**PA3021 Lysozyme inhibitor LprI-like N-terminal domain-containing protein in Pseudomonas aeruginosa**

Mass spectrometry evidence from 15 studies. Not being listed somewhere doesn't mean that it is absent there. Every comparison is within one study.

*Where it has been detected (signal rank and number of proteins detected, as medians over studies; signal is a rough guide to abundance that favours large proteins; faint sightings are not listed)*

cultured cells; no. 900 of 3000 (8 studies, middle half 720 to 1200)
cultured cells (Pseudomonas aeruginosa with Pseudomonas phage WCHPA-P1); no. 990 of 3400 (1 study)
cultured cells (Pseudomonas aeruginosa with Pseudomonas phage phiKZ); no. 1100 of 3000 (2 studies, 580 to 1600)
intracellular in epithelial cells (Pseudomonas aeruginosa with Homo sapiens); no. 1500 of 4200 (1 study)

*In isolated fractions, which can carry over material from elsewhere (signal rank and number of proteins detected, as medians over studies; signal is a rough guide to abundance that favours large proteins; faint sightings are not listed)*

cultured cells, culture medium; no. 63 of 520 (2 studies, 58 to 68)
cultured cells, membranes; no. 130 of 430 (1 study)
cultured cells, extracellular vesicles; no. 210 of 1200 (1 study)
cultured cells, cell surface; no. 210 of 930 (1 study)

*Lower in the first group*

Pseudomonas aeruginosa clinical isolate LESB58 grown in cation-adjusted Mueller-Hinton broth; piperacillin (4 h) vs untreated 4 h control: 3.4× (n=4)
Pseudomonas aeruginosa cultured in LB medium to early stationary phase; oxaborole-resistant mutant 5 vs wild type: 1.7× (n=4)
Pseudomonas aeruginosa cultured in LB medium to early stationary phase; oxaborole-resistant mutant 7 vs wild type: 1.8× (n=4)

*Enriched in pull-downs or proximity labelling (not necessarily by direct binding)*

probe-labelled, biotin-enriched proteins from Pseudomonas aeruginosa PAO1 cells; heme probe IW02 vs DMSO: 3.9× (n=4)